Effect of 12-hour bilirubin treatment on polar metabolites in Plasmodium falciparum-infected human red blood cell cultures

Red blood cell cultures carrying synchronized Plasmodium falciparum trophozoites were treated for 12 hours with 41 µM unconjugated bilirubin or with the DMSO vehicle. Unlike its host red cell, the parasite has a mitochondrion that supports its own pyrimidine synthesis, and it relies on hemoglobin digestion in its food vacuole for amino acids. Polar metabolites were measured by HILIC mass spectrometry.

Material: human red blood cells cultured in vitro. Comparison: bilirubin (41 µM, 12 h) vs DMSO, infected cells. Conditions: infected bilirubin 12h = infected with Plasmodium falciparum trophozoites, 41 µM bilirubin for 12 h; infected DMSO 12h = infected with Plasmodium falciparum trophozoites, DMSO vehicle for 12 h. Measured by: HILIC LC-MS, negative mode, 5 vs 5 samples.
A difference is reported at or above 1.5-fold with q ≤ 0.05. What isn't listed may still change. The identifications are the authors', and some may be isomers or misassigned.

Of 96 compounds compared, 3 were higher and 7 lower in “infected bilirubin 12h” than in “infected DMSO 12h”.

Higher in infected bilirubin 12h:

| name | fold change | consistent replicates |
| --- | --- | --- |
| Glucose | 9.6× | 5/5 |
| Phosphodimethylethanolamine (tentative) | 1.7× | 5/5 |
| Glycerol 3-phosphate | 1.5× | 5/5 |

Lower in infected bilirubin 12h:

| compound | fold change | consistent replicates |
| --- | --- | --- |
| CMP | 12× | 5/5 |
| Uridine 3'-monophosphate | 6.7× | 5/5 |
| Pipecolic acid | 5.2× | 5/5 |
| Succinic acid | 2.1× | 5/5 |
| Lysine | 1.9× | 5/5 |
| AMP | 1.7× | 5/5 |
| Aspartic acid | 1.5× | 5/5 |

Apart from the added bilirubin itself, the strongest decreases are in the pyrimidine nucleotides CMP and uridine 3'-monophosphate, and in pipecolic acid, all markers of parasite metabolism. Glucose is higher with treatment, which fits reduced glucose consumption by the parasites.